# Protein FAM193A (FAM193A), Homo sapiens

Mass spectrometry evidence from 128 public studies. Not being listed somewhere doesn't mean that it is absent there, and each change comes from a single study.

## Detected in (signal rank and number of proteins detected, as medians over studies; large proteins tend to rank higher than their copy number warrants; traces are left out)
  AMO-1 cells — no. 440 of 5300 (1 study)
  SU.86.86 cells — no. 1900 of 7900 (1 study)
  KYSE-270 cells — no. 2400 of 8300 (1 study)
  D283 Med cells — no. 2600 of 9600 (1 study)
  stem cell-derived cerebral organoids — no. 2500 of 5600 (1 study)
  MIA PaCa-2 cells — no. 3100 of 8600 (1 study)
  cholangiocytes — no. 2900 of 7500 (1 study)
  prostate cancer cells — no. 3800 of 9600 (1 study)
  iPSC-derived neuronal cells — no. 3400 of 7600 (1 study)
  colorectal tumor — no. 3900 of 10000 (1 study)
  induced pluripotent stem cells — no. 3500 of 7600 (4 studies, 2700 to 5100)
  embryonic stem cells — no. 3800 of 9300 (2 studies, 3100 to 4600)
  embryoid bodies — no. 3500 of 7200 (1 study)
  MEG-01 cells — no. 3600 of 7400 (1 study)
  cancer cell lines — no. 3600 of 7300 (1 study)
  RC-K8 cells — no. 3800 of 7800 (1 study)
  Ramos cells — no. 3500 of 6800 (1 study)
  SW1463 cells — no. 4000 of 8600 (1 study)
  U2OS cells — no. 4000 of 8700 (1 study)
  hESC-derived organoids — no. 3800 of 7200 (1 study)
  prostate cancer organoids — no. 3900 of 7100 (1 study)
  MAST109 cells — no. 4400 of 8700 (1 study)
  1321N1 cells — no. 4900 of 11000 (1 study)
  Mast97 cells — no. 4500 of 8700 (1 study)
  RCC4 cells — no. 3900 of 6300 (1 study)
  MM.1S cells — no. 4600 of 8300 (1 study)
  U937 cells — no. 4300 of 7300 (1 study)
  trophectoderm-like cells — no. 4700 of 8600 (1 study)
  MelJuSo cells — no. 4200 of 6700 (1 study)
  Jurkat cells — no. 4600 of 7700 (1 study)
  KCNR cells — no. 4900 of 8700 (1 study)
  renal proximal tubular epithelial cells (Homo sapiens with BK polyomavirus) — no. 4600 of 7500 (1 study)
  OVCAR-8 cells — no. 4300 of 6600 (1 study)
  HEK293T cells — no. 4800 of 8100 (6 studies, 2700 to 6700)
  foreskin fibroblasts — no. 4500 of 7200 (1 study)
  renal proximal tubular epithelial cells — no. 4600 of 7500 (1 study)
  HepG2 cells — no. 4900 of 8200 (1 study)
  SK-MEL-28 cells — no. 5600 of 11000 (1 study)
  AML cells — no. 4400 of 6600 (1 study)
  T-ALL cells — no. 4700 of 7500 (1 study)
  MD55A3 cells — no. 4800 of 7700 (1 study)
  urothelial cells (Homo sapiens with BK polyomavirus) — no. 4700 of 7500 (1 study)
  HAP1 cells — no. 4600 of 7100 (3 studies, 1900 to 5800)
  iPSC-derived retinal pigment epithelium — no. 4800 of 7600 (1 study)
  iPSC-derived midbrain progenitor cells — no. 4500 of 6700 (1 study)
  glioma stem cells — no. 5100 of 8500 (2 studies, 4800 to 5400)
  OPM-2 cells — no. 5000 of 8100 (1 study)
  urothelial cells — no. 4800 of 7500 (1 study)
  kidney tubular epithelial cells — no. 5400 of 9200 (1 study)
  NCI-H929 cells — no. 5200 of 8500 (1 study)
  SH-SY5Y cells — no. 5400 of 9400 (4 studies, 4500 to 6600)
  KBM-7 cells — no. 4900 of 7500 (1 study)
  K562 cells — no. 5000 of 7600 (2 studies, 4900 to 5000)
  HEK293 cells — no. 5200 of 8200 (8 studies, middle half 3600 to 5700)
  Huh7 cells — no. 5900 of 10000 (2 studies, 5700 to 6000)
  SEM cells — no. 5200 of 8100 (1 study)
  induced neurons — no. 5300 of 8100 (2 studies, 4100 to 6600)
  Flp-In T-REx 293 cells — no. 5400 of 8300 (1 study)
  LM2 cells — no. 5100 of 7400 (1 study)
  MDA-MB-468 cells — no. 6200 of 11000 (1 study)
  JJN-3 cells — no. 5700 of 8400 (1 study)
  LS180 cells — no. 6500 of 11000 (1 study)
  iPSC-derived neural cells — no. 5700 of 8300 (1 study)
  LP-1 cells — no. 5700 of 8100 (1 study)
  iPSC-derived cardiomyocytes — no. 6700 of 11000 (1 study)
  A549 cells (Homo sapiens with Influenza A virus) — no. 6000 of 8600 (1 study)
  HCT116 cells — no. 7000 of 11000 (1 study)
  Merkel cell carcinoma xenograft tumor (Homo sapiens with Mus musculus) — no. 7100 of 11000 (1 study)

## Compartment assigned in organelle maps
  nucleus — U2OS cells, NCI-H2009 cells
  ribosome — Flp-In 293 cells, U2OS cells
  nucleosol — HCC827 cells

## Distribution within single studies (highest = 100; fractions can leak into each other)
  HCC1187 cells 100, HCC1954 cells 71, BT-549 cells 66, LCC2 cells 64, down to HCC1937 cells 42
  HCC1599 cells 100, SUM185PE cells 80, MDA-MB-453 cells 79, BT-549 cells 76, down to HCC2157 cells 52
  SU.86.86 cells 100, KYSE-270 cells 64
  fractions of neural stem cells: nucleus 100, whole 40, cytosol 28

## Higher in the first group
  orthochromatic stage vs polychromatophilic stage [FACS-sorted erythroid cells from in vitro differentiation of human CD34+ hematopoietic stem and progenitor cells]: 4.2× (n=4)
  auxin-induced UPF1 depletion (6 h) vs DMSO [human HCT116 cells with auxin-inducible degron-tagged UPF1]: 2.3× (n=4)
  auxin-induced UPF1 depletion (12 h) vs DMSO [human HCT116 cells with auxin-inducible degron-tagged UPF1]: 3.4× (n=3)
  auxin-induced UPF1 depletion (15 h) vs DMSO [human HCT116 cells with auxin-inducible degron-tagged UPF1]: 3× (n=5)
  auxin-induced UPF1 depletion (18 h) vs DMSO [human HCT116 cells with auxin-inducible degron-tagged UPF1]: 2.9× (n=5)
  auxin-induced UPF1 depletion (24 h) vs DMSO [human HCT116 cells with auxin-inducible degron-tagged UPF1]: 3.8× (n=4)
  iPSC 201B7 vs parental dermal fibroblasts [human induced pluripotent stem cells 201B7 vs human dermal fibroblasts HDF1388 in culture]: 4× (n=3)
  10 µM TCBPS vs DMSO (4 days) [in vitro differentiated human SGBS adipocytes]: 3.6× (n=4)

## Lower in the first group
  gemcitabine (20 nM, 24 h) vs untreated [human A375 melanoma cells]: 3.9× (n=3)
  cortical organoids (IDMA medium) vs undifferentiated iPSCs [10-week cortical organoids differentiated from human induced pluripotent stem cells vs human induced pluripotent stem cells (UCLiOO017-A-1 line)]: 2× (n=3)
  covalent PIN1 inhibitor CL71 vs DMSO [cultured human cells]: 1.4× (n=2)
  5 µM FRB44 vs untreated [patient-derived GNS166 glioma stem cells cultured as adherent neural stem cell cultures]: 1.8× (n=4)
  MG132 vs DMSO in cysteine-free medium [human HEK293T cells]: 1.6× (n=4)
  narciclasine (24 h) vs DMSO [human HMC3 microglial cells]: 3.8× (n=3)
  day 8 vs day 0 of neuronal differentiation [H9 human embryonic stem cells differentiating into induced neurons by NGN2 induction]: 1.4× (n=2)
  day 10 vs day 0 of neuronal differentiation [H9 human embryonic stem cells differentiating into induced neurons by NGN2 induction]: 1.4× (n=2)
  day 12 vs day 0 of neuronal differentiation [H9 human embryonic stem cells differentiating into induced neurons by NGN2 induction]: 1.3× (n=2)
  iPSC-derived endothelial cells (day 21) vs undifferentiated iPSCs [human iPSC-derived endothelial cells vs human induced pluripotent stem cells]: quantified only in iPSC (n=3)
  day 17 of differentiation vs day 0 [human induced pluripotent stem cells differentiated into keratinocytes in culture]: 1.7× (n=5)
  day 10 of neuronal differentiation vs undifferentiated iPSCs [human KOLF2.1J iPSCs differentiated into neurons in culture]: 1.7× (n=5)
  day 3 vs day 0 of doxycycline-induced NGN3 differentiation [human NGN3-inducible iPSC-derived neurons (NGN3m line) differentiated in culture]: 1.7× (n=3)
  day 7 of differentiation vs day 0 iPSCs [human Ff-I01 iPSCs differentiated into hepatocyte-like cells in 2D culture]: 1.6× (n=3)
  day 9 of differentiation vs day 0 iPSCs [human Ff-I01 iPSCs differentiated into hepatocyte-like cells in 2D culture]: 1.7× (n=3)
  day 11 of differentiation vs day 0 iPSCs [human Ff-I01 iPSCs differentiated into hepatocyte-like cells in 2D culture]: 1.8× (n=3)
  day 13 of differentiation vs day 0 iPSCs [human Ff-I01 iPSCs differentiated into hepatocyte-like cells in 2D culture]: 2× (n=3); this study has 2 more such comparisons
  MALAT1 knockdown vs negative control [human LM3 hepatocellular carcinoma cells]: quantified only in control (n=3)
  palbociclib (7 days) vs DMSO, in serum-containing medium [human MDA-MB-231 breast cancer cells]: 1.8× (n=2)
  palbociclib (7 days) vs DMSO, serum-free medium for the last 24 h [human MDA-MB-231 breast cancer cells]: 2× (n=3)
  EZH2 inhibitor vs DMSO [human OCI-Ly8 diffuse large B cell lymphoma cells]: 3.2× (n=4)
  5 uM brequinar (24 h) vs DMSO [human PaTu-8902 pancreatic cancer cells]: 1.5× (n=3)
  500 nM brequinar (7 days) vs DMSO [human PaTu-8902 pancreatic cancer cells]: 1.4× (n=3)
  5 uM brequinar (7 days) vs DMSO [human PaTu-8902 pancreatic cancer cells]: 2.1× (n=3)
  5 uM brequinar (24 h) vs DMSO [human PaTu-8988T pancreatic cancer cells]: 2.5× (n=3)
  differentiation for 10 days vs undifferentiated, wild type [human SH-SY5Y neuroblastoma cells]: 2× (n=3)
  MVA infection (12 h) vs mock-infected (12 h) [PMA-differentiated human THP-1 macrophages]: 1.3× (n=2)
  MVA infection with cytosine arabinoside (12 h) vs mock-infected (12 h) [PMA-differentiated human THP-1 macrophages]: 1.3× (n=2)
  TBXT-inhibiting DARPin D4 vs control DARPin E3_5, both with IGFBP3 knockout [human UM-Chor1 chordoma cells expressing Cas9]: quantified only in IGFBP3 KO (n=3)

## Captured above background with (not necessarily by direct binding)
  FLAG-RSK3 pull-down vs empty FLAG vector pull-down [anti-FLAG pull-downs from human 293GP cells]: quantified only in FLAG-RSK3 (n=3)
  p62 pull-down vs IgG control, untreated cells [anti-p62 immunoprecipitates from human A549 cells vs IgG control immunoprecipitates from human A549 cells]: quantified only in p62 IP untreated (n=4)
  KRAS G12V PhastID pull-down vs no-bait control [PhastID proximity-labeling streptavidin pull-downs from human A549 cells]: 4× (n=3)
  Sid bait pull-down vs resin without bait, untreated cells [Sid-bait resin pull-downs from human cultured cells]: 4.2× (n=3)
  RAF1 catalytic domain-TurboID vs GFP-TurboID, both in full medium [streptavidin pull-downs of biotinylated proteins from human cells with doxycycline-inducible TurboID fusions]: 2.1× (n=3)
  RAF1 catalytic domain-TurboID vs GFP-TurboID, both serum starved for 20 h [streptavidin pull-downs of biotinylated proteins from human cells with doxycycline-inducible TurboID fusions]: 2.2× (n=3)
  RAF1 catalytic domain-TurboID vs GFP-TurboID, both amino acid starved for 30 min [streptavidin pull-downs of biotinylated proteins from human cells with doxycycline-inducible TurboID fusions]: 2.9× (n=3)
  BirA-ADAR1 p150 vs BirA-GFP, untreated [BioID proximity-labeling pull-downs from human Flp-In T-REx 293 cells]: quantified only in p150 untreated (n=3)
  BirA-ADAR1 p150 vs BirA-GFP, both interferon alpha 2a treated [BioID proximity-labeling pull-downs from human Flp-In T-REx 293 cells]: quantified only in p150 IFN (n=3)
  BirA-ADAR1 p150 vs BirA-GFP, both poly(I:C) treated [BioID proximity-labeling pull-downs from human Flp-In T-REx 293 cells]: quantified only in p150 poly(I:C) (n=3)
  TurboID-PARP7 pull-down vs parental cells without TurboID [streptavidin pull-downs of biotinylated proteins from human HAP1 cells]: quantified only in TurboID-PARP7 (n=3)
  miniTurbo-NEDD4-1 proximity labeling vs miniTurbo alone [streptavidin pull-downs of biotinylated proteins from human T-REx Flp-In HEK293 cells expressing Flag-miniTurbo]: 3.3× (n=2)
  HA-miniTurboID-DPP9 S730A pull-down vs cells without bait, both with thapsigargin [streptavidin pull-downs of biotinylated proteins from human HEK293 DPP9 knockout Flp-In T-REx cells]: 6.3× (n=2)
  organic solvent extraction followed by Ti4+-IMAC capture vs total cell lysate [human 293T cells]: quantified only in Ti4+-IMAC capture (n=3)
  GFP-TRIB3 pull-down vs GFP alone [anti-GFP pull-downs from human HEK293T cells transiently expressing GFP-fusion proteins]: 26× (n=3)
  GFP-TRIB3 N-terminal deletion pull-down vs GFP alone [anti-GFP pull-downs from human HEK293T cells transiently expressing GFP-fusion proteins]: 23× (n=3)
  GFP-TRIB3 C-terminal deletion pull-down vs GFP alone [anti-GFP pull-downs from human HEK293T cells transiently expressing GFP-fusion proteins]: 40× (n=3)
  miniTurbo-CSNK1G1 (30 min biotin) vs miniTurbo-V5 alone (60 min biotin) [streptavidin pull-downs from human HEK293T cells]: quantified only in CK1γ1 bait (n=3)
  PSMA4-BirA* pull-down vs BirA* alone [streptavidin pull-downs from human HEK293T (Flp-In T-REx 293) cells with tetracycline-induced expression of the biotin ligase BirA*, grown with biotin]: 3.3× (n=4)
  PSMC2-BirA* pull-down vs BirA* alone [streptavidin pull-downs from human HEK293T (Flp-In T-REx 293) cells with tetracycline-induced expression of the biotin ligase BirA*, grown with biotin]: 3.8× (n=4)
  wild-type ZFP36L1-APEX2 pull-down vs GFP-APEX2 control [streptavidin pull-downs of APEX2-labelled proteins from human HEK293T cells expressing APEX2 fusion constructs]: 2.1× (n=3)
  TurboID::SQSTM1 pull-down vs TurboID alone [streptavidin pull-downs of biotinylated proteins from human HEK-293T cells transduced with lentiviral constructs]: 15× (n=4)
  BioID1-LRRK2 pull-down vs BioID1 tag alone [BioID1 streptavidin pull-downs from human HEK293T cells]: 4.8× (n=8)
  PRICKLE2 miniTurboID vs miniTurboID alone [streptavidin pull-downs of biotinylated proteins from human HEK293 T-REx cells expressing miniTurboID-V5]: 3× (n=5)
  UltraID-MALT1 wild type vs UltraID-P2A-MALT1 control [streptavidin pull-downs of biotin-labelled proteins from MALT1-knockout Jurkat cells reconstituted with UltraID constructs]: quantified only in UltraID-MALT1 wt (n=3)
  TYK2-TurboID vs TurboID-GFP-NES, no IFN-α2 [streptavidin pull-downs of biotinylated proteins from human MRC-5/hTERT lung fibroblasts expressing TurboID fusions]: 7× (n=3)
  TYK2-TurboID vs TurboID-GFP-NES, both with IFN-α2 for 20 min [streptavidin pull-downs of biotinylated proteins from human MRC-5/hTERT lung fibroblasts expressing TurboID fusions]: 10× (n=3)
  TYK2-TurboID vs TurboID-GFP-NES, both with IFN-α2 for 120 min [streptavidin pull-downs of biotinylated proteins from human MRC-5/hTERT lung fibroblasts expressing TurboID fusions]: 5.8× (n=3)
  TurboID-CSN5 with biotin vs without biotin [streptavidin pull-downs from human RPMI8226 cells expressing TurboID-CSN5]: quantified only in biotin (n=3)
  MX2-TurboID fusion vs TurboID released from MX2 (T2A control), no interferon [streptavidin pull-downs of biotinylated proteins from human U87-MG cells expressing doxycycline-induced MX2 constructs with TurboID]: 4× (n=4)
  MX2-TurboID fusion vs TurboID released from MX2 (T2A control), both infected with HSV-1 [streptavidin pull-downs of biotinylated proteins from human U87-MG cells expressing doxycycline-induced MX2 constructs with TurboID]: 4.5× (n=4)

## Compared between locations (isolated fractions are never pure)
  fibroblasts vs iPSCs [Homo sapiens]: 1.5× lower (n=3)
  foreskin fibroblasts vs HS980 embryonic stem cells [Homo sapiens]: 1.3× higher (n=3)
  nucleus vs whole cell input [human neural stem cells]: 2.5× higher (n=4)
  nucleus vs cytosol [human neural stem cells]: 3.3× higher (n=4)

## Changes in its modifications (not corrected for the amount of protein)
  S1129 phosphorylation (P78312): 30 min anti-IgM stimulation vs unstimulated, both with DMSO solvent [human BL-2 Burkitt lymphoma cells]: 2.2× higher (n=2)
  S1129 phosphorylation (P78312): MRTX1257 (24 h) vs DMSO [human NCI-H358 lung cancer cells]: 1.5× lower (n=4)
  S1129 phosphorylation (P78312): 10% serum (10 min) vs untreated [human ML-1 cells]: 1.5× higher (n=4)
  S1144 phosphorylation (P78312): Salmonella infection (30 min) vs uninfected [human HCT116 cells]: 1.9× lower (n=3)
  S1144 phosphorylation (P78312): cisplatin for 24 h vs untreated, V5-CT45 cells [human OVCAR5 ovarian cancer cells]: 2.9× lower (n=4)
  S1249 phosphorylation (P78312): 10% serum (10 min) vs untreated [human DLD-1 cells]: 4× higher (n=4)
  S1249 phosphorylation (P78312): 10% serum (10 min) vs untreated [human ML-1 cells]: 2.9× higher (n=4)
  S1435 phosphorylation (A0A1B0GVL4): 10 µM ALGERNON (72 h) vs untreated [human U251 glioblastoma cells]: 1.5× higher (n=4)
  S293 phosphorylation (P78312): 10% serum (10 min) vs untreated [human cardiac myocytes (HCM) in culture]: 2.4× lower (n=4)
  S293 phosphorylation (P78312): 10% serum (10 min) vs untreated [human MIA PaCa-2 cells]: 36× lower (n=4)
  S293 phosphorylation (P78312): USP7 inhibitor (2 h) vs untreated [human retinal pigment epithelial cells]: 1.6× lower (n=3)
  S293 phosphorylation (P78312): USP7 inhibitor (4 h) vs untreated [human retinal pigment epithelial cells]: 1.9× lower (n=2)
  S293 phosphorylation (P78312): okadaic acid vs untreated [human retinal pigment epithelial cells]: 2.1× lower (n=3)
  S383 phosphorylation (P78312): MRTX1257 (24 h) vs DMSO [human MIA PaCa-2 pancreatic cancer cells]: 1.3× lower (n=4)
  S393 phosphorylation (P78312): 10% serum (10 min) vs untreated [human cardiac myocytes (HCM) in culture]: 4.8× lower (n=4)
  S393 phosphorylation (P78312): 10% serum (10 min) vs untreated [human DLD-1 cells]: 3.8× lower (n=4)
  S393 phosphorylation (P78312): cisplatin for 24 h vs untreated, V5-CT45 cells [human OVCAR5 ovarian cancer cells]: 2.1× higher (n=4)
  S642 phosphorylation (P78312): 30 min anti-IgM stimulation vs unstimulated, both with DMSO solvent [human BL-2 Burkitt lymphoma cells]: 1.9× higher (n=2)
  S642 phosphorylation (P78312): 10% serum (10 min) vs untreated [human BT-474 cells]: 3.7× higher (n=4)
  S642 phosphorylation (P78312): 10% serum (10 min) vs untreated [human cardiac myocytes (HCM) in culture]: 3.3× higher (n=4)
  S642 phosphorylation (P78312): 10% serum (10 min) vs untreated [human DLD-1 cells]: 10× higher (n=4)
  S642 phosphorylation (P78312): 10% serum (10 min) vs untreated [human HaCaT cells]: 13× higher (n=4)
  S642 phosphorylation (P78312): 10% serum (10 min) vs untreated [human HepG2 cells]: 4.2× higher (n=4)
  S642 phosphorylation (P78312): EGF 5 nM (10 min) vs unstimulated in LTED cells [human MCF7 breast cancer cells]: 6.8× higher (n=3)
  S642 phosphorylation (P78312): EGF 5 nM (10 min) vs unstimulated in TAMR cells [human MCF7 breast cancer cells]: 13× higher (n=3)
  S642 phosphorylation (P78312): 10% serum (10 min) vs untreated [human MIA PaCa-2 cells]: 3.5× higher (n=4)
  S642 phosphorylation (P78312): 10% serum (10 min) vs untreated [human ML-1 cells]: 3.4× higher (n=4)
  S642 phosphorylation (P78312): differentiated adipocytes (solvent) vs preadipocytes [differentiated human SGBS adipocytes at day 12 vs human SGBS preadipocytes]: 4.6× lower (n=4)
  S642 phosphorylation (P78312): additional 10% serum (10 min) vs untreated [human SU-DHL-4 cells]: 2.2× lower (n=4)
  S642 phosphorylation (P78312): LB-100 (4 µM, 12 h) vs untreated [human SW-480 colorectal adenocarcinoma cells]: 4× higher (n=4)
  S642 phosphorylation (P78312): trametinib (1 µM, 2 h) vs DMSO [human WM239a melanoma cells stably expressing BRAF V600E]: 4.5× lower (n=4)